Title: AAEL013144 – Eukaryotic translation initiation factor 3 subunit I, Aedes aegypti

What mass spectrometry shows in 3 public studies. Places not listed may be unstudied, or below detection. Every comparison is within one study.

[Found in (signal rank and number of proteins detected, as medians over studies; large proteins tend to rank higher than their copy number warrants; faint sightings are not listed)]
* midgut  #570 of 2900 (1 study)
* embryo (Aedes aegypti with Wolbachia pipientis)  #370 of 1000 (1 study)
* Aag-2 cells  #640 of 1400 (1 study)
* testis (Aedes aegypti with Wolbachia pipientis)  #950 of 2400 (1 study)